== Homo sapiens TRAF1, TNF receptor-associated factor 1 ==

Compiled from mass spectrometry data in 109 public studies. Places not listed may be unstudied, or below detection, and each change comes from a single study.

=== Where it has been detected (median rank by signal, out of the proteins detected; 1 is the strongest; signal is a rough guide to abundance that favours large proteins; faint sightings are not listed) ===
monocyte-derived mature dendritic cells | no. 110 of 3900 (1 study)
mature monocyte-derived dendritic cells | no. 110 of 3800 (1 study)
mature monocyte-derived dendritic cells (Homo sapiens with human herpesvirus 2) | no. 130 of 3800 (1 study)
monocyte-derived mature dendritic cells (Homo sapiens with Human alphaherpesvirus 2) | no. 130 of 3900 (1 study)
monocyte-derived mature dendritic cells (Homo sapiens with Human alphaherpesvirus 1) | no. 160 of 3900 (1 study)
mature monocyte-derived dendritic cells (Homo sapiens with human herpesvirus 1) | no. 160 of 3800 (1 study)
CD4+ CAR-T cells | no. 1300 of 5100 (1 study)
T2 cells | no. 1400 of 4700 (1 study)
SD-1 cells | no. 1600 of 5700 (1 study)
RC-K8 cells | no. 1900 of 7800 (1 study)
monocyte-derived macrophages | no. 1500 of 4600 (4 studies, 550 to 2900)
LM2 cells | no. 1900 of 7400 (1 study)
lymphoblastoid cells | no. 1400 of 3600 (2 studies, 1100 to 1700)
skin-derived mast cells | no. 1500 of 4100 (1 study)
MD55A3 cells | no. 2100 of 7700 (1 study)
CD8+ T cells | no. 1400 of 2900 (1 study)
T cells | no. 1600 of 4000 (5 studies, 1000 to 2800)
lymphoma cell lines | no. 2500 of 9100 (1 study)
CD4+ T cells | no. 2300 of 7700 (2 studies, 2000 to 2700)
cartilage chondrocytes | no. 1500 of 3100 (1 study)
induced regulatory T cells | no. 1700 of 3500 (1 study)
THP-1 macrophages | no. 2400 of 5500 (4 studies, 990 to 3400)
activated CD4+ T cells | no. 1900 of 3400 (1 study)
A375 cells | no. 2500 of 5800 (6 studies, 900 to 6200)
monocytes | no. 1900 of 2900 (2 studies, 1900 to 2000)
articular chondrocytes | no. 3100 of 7200 (1 study)
CD8+ CAR-T cells | no. 3000 of 6400 (1 study)
MDA-MB-231 cells | no. 3200 of 6500 (8 studies, middle half 2000 to 4100)
BT40 cells | no. 2800 of 4600 (1 study)
memory T cells | no. 3200 of 5500 (1 study)
THP-1 macrophages (Homo sapiens with Vaccinia virus) | no. 3700 of 7200 (1 study)
DKFZ-BT40 cells | no. 3300 of 5600 (1 study)
MelJuSo cells | no. 3700 of 6700 (1 study)
HL-60 cells | no. 3500 of 5900 (1 study)
GAMG cells | no. 4000 of 7000 (2 studies, 3500 to 4500)
CD4+CCR6+ T cells | no. 3400 of 5000 (1 study)
HUVEC-CS cells | no. 3700 of 5900 (1 study)
HMy2.C1R cells | no. 4200 of 7700 (1 study)
Ramos cells | no. 4100 of 6800 (1 study)
OECM-1 cells | no. 4200 of 6700 (1 study)
U2OS cells | no. 4000 of 6200 (2 studies, 2600 to 5500)
mesenchymal stem cells | no. 4200 of 6300 (1 study)
lentoid bodies | no. 5100 of 8700 (1 study)
iPSC-derived macrophages | no. 4600 of 7200 (2 studies, 2900 to 6300)
LP-1 cells | no. 4900 of 8100 (1 study)
melanoma | no. 4700 of 7300 (1 study)
kidney tubular epithelial cells | no. 5400 of 9200 (1 study)
pancreatic tumor | no. 5000 of 7600 (1 study)
PANC-1 cells | no. 5500 of 8200 (2 studies, 5400 to 5700)
1321N1 cells | no. 6900 of 11000 (1 study)
SK-MEL-28 cells | no. 7500 of 11000 (1 study)

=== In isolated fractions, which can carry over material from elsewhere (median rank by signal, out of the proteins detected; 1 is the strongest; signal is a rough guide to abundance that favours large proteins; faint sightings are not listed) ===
EBV B lymphoblastoid cells, cell surface | no. 260 of 2700 (1 study)
SUM159PT cells, lipid droplets | no. 180 of 620 (1 study)
C91/PL cells, virions (Homo sapiens with Human T-lymphotropic virus 1) | no. 580 of 2100 (1 study)

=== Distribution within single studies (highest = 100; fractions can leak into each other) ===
BT-549 cells 100, HCC1937 cells 86, HCC1954 cells 34, HCC1569 cells 34, down to MCF7 cells 21
SUM149PT cells 100, HCC38 cells 67, BT-20 cells 43, HCC1143 cells 32, down to CAL-51 cells 17
MDA-MB-231 cells 100, BT-549 cells 79, HCC1937 cells 39, MDA-MB-453 cells 35, down to SUM185PE cells 27
EBV B lymphoblastoid cells cell surface 100, TOM-1 cells cell surface 1, BV-173 cells cell surface 1
A375 cells 100, SK-MEL-1 cells 24, RPMI-7951 cells 5, SH-4 cells 4, down to G-361 cells 1
COG-LL-356h cells 100, CCRF-SB cells 92, TALL-104 cells 18, MOLT-16 cells 16, down to DND-41 cells 1

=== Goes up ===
human A375 melanoma cells; CR-1-31-B (10 nM, 36 h) vs DMSO: quantified only in A375 CR-1-31-B (n=4)
human A549 cells; NS1 G184R vs NS1 G184 virus (dsRNA-binding mutant, F103/M106 background): 4.2x (n=6)
primary B cells isolated from human peripheral blood and cultured; EBV infection (7 days) vs uninfected: 1.7x (n=3)
primary B cells isolated from human peripheral blood and cultured; EBV infection (14 days) vs uninfected: 2.6x (n=3)
primary B cells isolated from human peripheral blood and cultured; EBV infection (28 days) vs uninfected: 3x (n=3)
human CD4+ T cells isolated from peripheral blood; anti-CD3/CD28 activation (12 h) vs unstimulated: 9x (n=3)
primary chronic lymphocytic leukemia B cells from peripheral blood of patients, cultured ex vivo; 7 h after BCR stimulation vs before stimulation: 15x (n=6)
primary chronic lymphocytic leukemia B cells from peripheral blood of patients, cultured ex vivo; 12 h after BCR stimulation vs before stimulation: 37x (n=6)
primary chronic lymphocytic leukemia B cells from peripheral blood of patients, cultured ex vivo; 24 h after BCR stimulation vs before stimulation: 61x (n=6)
primary chronic lymphocytic leukemia B cells from peripheral blood of patients, cultured ex vivo; 48 h after BCR stimulation vs before stimulation: 45x (n=6)
primary chronic lymphocytic leukemia B cells from peripheral blood of patients, cultured ex vivo; 96 h after BCR stimulation vs before stimulation: 14x (n=6)
cultured human cells; FBL knockdown vs scrambled control, 96 h: 1.5x (n=3)
subcellular fractions of human fibroblast cells; Sendai virus infection vs uninfected: 3.6x (n=3)
human fibroblast cells; Sendai virus (6 h) vs uninfected: 1.8x (n=2)
human fibroblast cells; Sendai virus (8 h) vs uninfected: 3.7x (n=2)
human GSC456 glioblastoma stem cells; YRDC knockdown vs control knockdown, both in high threonine medium: 2.1x (n=4)
human HT-1080 cells; PSTK knockout vs wild type: 6.6x (n=5)
human HT-1080 cells; PSTK knockout vs wild type, both treated with BSO: 6.7x (n=5)
small extracellular vesicles from the supernatant of human iPSC-derived astrocytes; TNFα and IL-1β stimulation (7 days) vs unstimulated: quantified only in TNFα+IL-1β D7 (n=5)
small extracellular vesicles from the supernatant of human iPSC-derived astrocytes; TNFα and IL-1β stimulation (14 days) vs unstimulated: quantified only in TNFα+IL-1β D14 (n=5)
macrophages differentiated from human induced pluripotent stem cells; IFNγ plus LPS (48 h) vs untreated: quantified only in M1 IFNγ+LPS (n=3)
macrophages differentiated from human induced pluripotent stem cells; IFNγ plus LPS vs IL-4 (48 h): 55x (n=3)
human iPSC-derived macrophages (KOLF2 line) differentiated in culture; LPS (6 h) vs unstimulated: 5.9x (n=3)
human iPSC-derived macrophages (KOLF2 line) differentiated in culture; LPS (24 h) vs unstimulated: 2.7x (n=3)
human JeKo-1 mantle cell lymphoma cells with CRISPR activation; CTL019 CAR-T cells (3 days) vs no CAR-T cells, non-targeting control: quantified only in control + CAR-T (n=3)
chronically BRAF-inhibitor adapted human K029A melanoma cells; pitavastatin (24 h) vs DMSO, in LacZ-expressing cells: 1.9x (n=3)
human MDA-MB-231 breast cancer cells; palbociclib (7 days) vs DMSO, in serum-containing medium: 1.8x (n=2)
human MDA-MB-231 breast cancer cells; palbociclib (7 days) vs DMSO, serum-free medium for the last 24 h: 1.4x (n=3)
human MiaPaCa-2 pancreatic cancer cells; WEHI-092 (10 µM, 24 h) vs DMSO: 1.6x (n=5)
in vitro polarized macrophages derived from blood monocytes of healthy donors; M1 polarization (LPS + IFN-gamma) vs M2 polarization (IL-4 + IL-13): 8.4x (n=3)
in vitro stimulated primary human T cells; chronic vs acute stimulation at day 6: 1.6x (n=3)
in vitro stimulated primary human T cells; chronic vs acute stimulation at day 8: 2x (n=3)
PMA-differentiated human THP-1 cells expressing dCas9-KRAB (CRISPRi); LPS (100 ng/ml, 8 h) vs unstimulated: 22x (n=6)
PMA-differentiated human THP-1 macrophages; heat-inactivated MVA (12 h) vs mock-infected (12 h): 1.8x (n=2)
PMA-differentiated human THP-1 macrophages; LPS + IFNγ (48 h) vs PBS control: 26x (n=4)
human U1 promonocytic cells latently infected with HIV-1; prostratin vs untreated: 3.2x (n=3)
human U1 promonocytic cells latently infected with HIV-1; DON plus prostratin vs untreated: 2.2x (n=3)
human U251 glioblastoma cells under continuous temozolomide treatment; temozolomide for 6 days vs untreated: 3x (n=5)
human U251 glioblastoma cells under continuous temozolomide treatment; temozolomide for 10 days vs untreated: 3.2x (n=5)
human U251 glioblastoma cells under continuous temozolomide treatment; temozolomide for 13 days vs untreated: 1.7x (n=5)
human U251 glioblastoma cells under continuous temozolomide treatment; temozolomide for 21 days vs untreated: 3.2x (n=5)
human U937 promonocytic cells; DON plus prostratin vs untreated: 1.6x (n=3)
human UM-Chor1 chordoma cells expressing Cas9; TBXT-inhibiting DARPin D4 vs control DARPin E3_5, both with non-targeting sgRNA: 5.1x (n=3)
human UM-Chor1 chordoma cells expressing Cas9; TBXT-inhibiting DARPin D4 vs control DARPin E3_5, both with IGFBP3 knockout: 2.6x (n=3)

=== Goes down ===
human A375 melanoma cells; BRAF inhibitor-resistant vs sensitive A375 cells: quantified only in Sensitive (n=3)
human A431 epidermoid carcinoma cells; gefitinib (48 h) vs untreated, both with BCL6 siRNA: 1.4x (n=3)
chronically stimulated human primary CD8+ T cells expanded in culture; TWS119 (7 µmol/L) vs DMSO: 2.2x (n=3)
cultured human cells (FamC set); Torin plus CK2 inhibitor vs Torin alone: 1.3x (n=4)
NP-40-soluble fraction of human IMR90 lung fibroblasts; replicative senescent vs proliferative: 1.6x (n=4)
proliferative early-passage human IMR90 lung fibroblasts; Inflachromene (5 days) vs untreated: 2.5x (n=3)
proliferative early-passage human IMR90 lung fibroblasts; DMAG-17 (3 days) vs untreated: 1.8x (n=3)
human induced pluripotent stem cells 201B7 vs human dermal fibroblasts HDF1388 in culture; iPSC 201B7 vs parental dermal fibroblasts: quantified only in Fibroblasts (n=3)
primary human monocyte-derived macrophages differentiated in vitro from blood CD14+ monocytes; M2a (M-CSF, then IL-4 and IL-13) vs M1 (GM-CSF, then LPS and IFN-γ): 5.3x (n=4)
primary human monocyte-derived macrophages differentiated in vitro from blood CD14+ monocytes; M2c (M-CSF, then IL-10) vs M1 (GM-CSF, then LPS and IFN-γ): quantified only in M1 (n=4)
monocyte-derived myeloid cells from healthy human blood donors; CAF-induced MDSC vs immature dendritic cells: 9.6x (n=3)
human PANC-1 pancreatic cancer cells; RMC-7977 (168 h) vs DMSO: 1.9x (n=3)
human pancreatic ductal adenocarcinoma cells; sotorasib (3 days) vs DMSO: 1.5x (n=3)
primary human hepatocytes in culture; diclofenac (6 h) vs untreated: 1.8x (n=3)
PMA-differentiated human THP-1 macrophages stimulated with LPS and IFNγ for 3 h; 2-bromopalmitate vs DMSO vehicle: 2.6x (n=3)

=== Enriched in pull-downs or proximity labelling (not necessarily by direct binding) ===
Strep-Tactin pull-downs from human HEK293T cell lysate; ubiquitin pull-down vs empty beads: quantified only in ubiquitin (n=3)
TNF receptor complexes pulled down with TNF from human melanoma cells; biotinylated TNF pulldown vs unlabeled TNF control: 3.4x (n=3)
streptavidin pull-downs of APEX-biotinylated proteins from tetracycline-induced human U2OS cells under sodium arsenate stress; G3BP1-APEX vs NES-APEX pull-down, both with DMSO and arsenate stress: quantified only in G3BP1-APEX DMSO (n=3)
streptavidin pull-downs of APEX-biotinylated proteins from tetracycline-induced human U2OS cells under sodium arsenate stress; G3BP1-APEX vs NES-APEX pull-down, both with QUMA-1 and arsenate stress: quantified only in G3BP1-APEX QUMA-1 (n=4)

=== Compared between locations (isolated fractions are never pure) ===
Homo sapiens CD4+ T cells; nucleus vs cytosol, resting cells: 3.3x lower (n=3)
Homo sapiens CD4+ T cells; membrane/organelle fraction vs cytosol, resting cells: 2.7x lower (n=3)

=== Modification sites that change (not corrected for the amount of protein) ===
S66 phosphorylation (Q13077): human pancreatic islets from an organ donor; semaglutide (100 nM) vs buffer with 10 mM glucose: 2.3x lower (n=4)
S66 phosphorylation (Q13077): human RPE1 epithelial cells; DYRK1B-SFB overexpression (doxycycline, 36 h) vs DYRK1B control line: 1.4x lower (n=2)
S66 phosphorylation (Q13077): human RPE-1 retinal pigment epithelial cells; DYRK1A(WT)-SFB overexpression vs parental: 2.2x lower (n=4)
S66 phosphorylation (Q13077): human skin-derived mast cells cultured from skin; SCF (30 min) vs untreated: 2.2x higher (n=3)
S66 phosphorylation (Q13077): human skin-derived mast cells cultured from foreskin tissue; SCF (30 min) vs untreated: 2.2x higher (n=3)
S66 phosphorylation (Q13077): human U251 glioblastoma cells; 10 µM L41 (72 h) vs untreated: 2.2x lower (n=4)
S66 phosphorylation (Q13077): human U251 glioblastoma cells; 10 µM ALGERNON (72 h) vs untreated: 1.7x higher (n=4)